Zinc finger MYND domain-containing protein 10 (Zmynd10) in Rattus norvegicus

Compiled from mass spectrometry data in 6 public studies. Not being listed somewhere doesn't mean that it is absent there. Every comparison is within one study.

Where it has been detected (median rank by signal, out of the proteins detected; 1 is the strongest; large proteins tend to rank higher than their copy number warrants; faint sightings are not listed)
* spermatids | rank 930 of 4200 (1 study)
* spermatocytes | rank 1100 of 4300 (1 study)
* testis | rank 1100 of 3000 (4 studies, 1000 to 1200)
* cerebellar white matter | rank 2300 of 4900 (1 study)
* Sertoli cells | rank 2800 of 4400 (1 study)

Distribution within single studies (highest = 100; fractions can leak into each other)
* testis 100, lung 7
* testis 100, lung 12

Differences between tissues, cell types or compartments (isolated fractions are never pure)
* Rattus norvegicus; kidney vs lung: 7.6-fold higher (n=8, technical repeats)
* Rattus norvegicus; testis vs liver, both fresh frozen: quantified only in testis frozen (n=4)